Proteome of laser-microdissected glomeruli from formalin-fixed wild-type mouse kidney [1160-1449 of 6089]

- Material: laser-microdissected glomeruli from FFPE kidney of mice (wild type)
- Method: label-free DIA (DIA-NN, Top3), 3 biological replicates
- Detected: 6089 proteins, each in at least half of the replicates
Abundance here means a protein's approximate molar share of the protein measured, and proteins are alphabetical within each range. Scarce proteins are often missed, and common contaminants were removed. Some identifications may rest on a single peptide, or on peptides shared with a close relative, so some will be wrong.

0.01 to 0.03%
- Aadac
- Aadat
- Abcf1
- Abcg2
- Acad11
- Acad9
- Acat2
- Acbd3
- Ace
- Acly
- Acot6/Acot1/Acot3/…
- Acp6
- Acsf2
- Acsm1
- Adk
- Afg3l2
- Ago3/Ago1/Ago2
- Agpat3
- Ahsa1
- Ak2
- Akr1b7
- Aldh1b1
- Aldoc
- Alpl
- Amdhd2
- Ap2s1
- Apoe
- Apoo
- Araf
- Arf3/Arf1/Arf2
- Arhgap17
- Arpc5l
- Atad3a
- Atf1/Creb1
- Atp5mg
- Atp6ap2
- Atxn10
- B2m
- Basp1
- Bcl2l13
- Bzw1
- C4b
- Cast
- Cct7
- Cd81
- Cdkn1b
- Ces1d
- Chil3
- Cisd1
- Ckap4
- Clasp2
- Clic3
- Clint1
- Col15a1
- Colec12
- Commd7
- Copb2
- Cops2
- Cops3
- Cops5
- Cops7a
- Coro1b
- Cpm
- Cpne3
- Cpsf7
- Crk
- Csde1
- Csk
- Ctbp1
- Ctnna2
- Ctsd
- Cubn
- Dag1
- Dcps
- Ddx46
- Dguok
- Dpy30
- Dusp3
- Dynll2/Dynll1
- Dysf
- Eea1
- Eef1d
- Efl1
- Ehd2
- Eif2b4
- Eif3e
- Eif3f
- Eif3h
- Eif5
- Eif5b
- Eln
- Eps15l1
- Eps8l2
- Erlin2
- Esyt1
- Etf1
- Ewsr1
- FAM120A
- Fam151a
- Fam98b
- Fbn1
- Fbxo22
- Fen1
- Fga
- Fhl1
- Fmnl3
- Fmo1
- Fmo2
- Gar1
- Gatad2b
- Gatd3
- Gclm
- Ggt5
- Glyat/Gm4952
- Glyr1
- Gmppb
- Gnas
- Gns
- Gphn
- Grb2
- Gss
- Gstz1
- H2bc4/H2bc7/H2bc9/…
- Hars2/Hars1
- Hdac1
- Hgsnat
- Hmgb3
- Hmgcs2
- Hsph1
- Htatsf1
- Huwe1
- Idh3g
- Igfbp7
- Ilk
- Itprid2
- Kank3
- Klc2
- Krt18
- Lad1
- Lonp1
- Lrrc47
- Lyn
- Mapk1
- Mapk3
- Mark3
- Mars1
- Mat2b
- Mcu
- Metap2
- Mettl26
- Mndal
- Mprip
- Mrc2
- Mrpl50
- Myo1b
- Naa15
- Nap1l4
- Napa
- Nbea
- Nck1
- Ncoa5
- Ndufb3
- Ndufb5
- Ndufv1
- Ndufv2
- Nfic
- Nipsnap2
- Nomo1
- Nras/Hras
- Nudc
- Nudcd2
- Nup35
- Nxf1
- Ocrl
- Opa1
- Pals1
- Park7
- Pcmt1
- Pdcd6ip
- Pdgfrb
- Pds5b
- Pea15
- Pepd
- Pfkl/Pfkm
- Pgm1
- Pi4ka
- Pip4k2a
- Pip4k2c
- Pls1
- Plvap
- Pmm2
- Pnn
- Pnpla8
- Ppa2
- Ppm1h
- Ppp1r18
- Ppp2cb/Ppp2ca
- Prpf3
- Prpf8
- Prrc2a
- Prrc2c
- Psat1
- Psmc2
- Psmd1
- Psmd12
- Psmd13
- Psmd3
- Psmd9
- Psme1
- Psmf1
- Ptprf/Ptprd
- Rab22a
- Rab2b/Rab2a
- Rab3b
- Rab3gap1
- Rac1
- Rai14
- Ranbp1
- Rangap1
- Rbbp4/Rbbp7
- Rbm12
- Rcc1
- Rcsd1
- Rdh14
- Rpl3
- Rps27l
- Rps6ka1/Rps6ka3/Rps6ka2
- Rtl1
- Sar1a/Sar1b
- Scgb1a1
- Scrib
- Sec31a
- Sec61a1
- Sec61b
- Septin8
- Sfxn1
- Sfxn2
- Sgta
- Sh3bgrl3
- Sh3glb2
- Skp1
- Slc25a11
- Slc25a12
- Slc25a20
- Slc25a24
- Slc5a12
- Smarcc2
- Smc3
- Snrnp200
- Snrnp70
- Snrpd1
- Sntb2
- Spcs2
- Srsf10
- Srsf9
- Ssb
- Stat1
- Stat6
- Stmn2
- Stt3b
- Svil
- Synj1
- Taco1
- Tax1bp3
- Tbc1d10b
- Tbca
- Tbcb
- Tial1/Tia1
- Tmed4
- Tmem43
- Tmod2
- Tpr
- Triobp
- Tspan8
- Txnl1
- Uba2
- Ube2d2/Ube2d2b/Ube2d3
- Ube2k
- Ubfd1
- Ubqln1
- Ufc1
- Uso1
- Usp9x
- Vps26a
- Vps26b
- Vwa5a
- Vwf
- Wdr33
- Xpnpep1
- Xpo1